Sphingosine-1-phosphate variants in untreated Beagle dog plasma

Adult Beagle dogs gave fasting jugular blood in lithium-heparin tubes before a long ACTH-analogue infusion began. In the plasma, sphingosine-1-phosphate was measured after chemical derivatization, separately for each sphingoid-base variant. This bioactive lipid is carried in blood on lipoproteins and albumin.

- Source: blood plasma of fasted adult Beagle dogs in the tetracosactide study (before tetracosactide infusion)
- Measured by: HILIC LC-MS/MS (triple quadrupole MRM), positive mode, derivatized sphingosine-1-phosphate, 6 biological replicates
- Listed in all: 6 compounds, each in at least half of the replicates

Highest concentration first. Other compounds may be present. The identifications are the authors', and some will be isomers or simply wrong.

1. S1P 18:1;O2
2. S1P 18:2;O2
3. S1P 18:0;O2
4. S1P 17:1
5. S1P 16:1;O2
6. S1P 19:1

Sphingosine-1-phosphate built on the standard d18:1 base predominates. The d18:2 and dihydro (d18:0) forms follow, and the d16:1, d17:1 and d19:1 variants are small. Red cells and platelets release S1P, so its level depends on sample handling.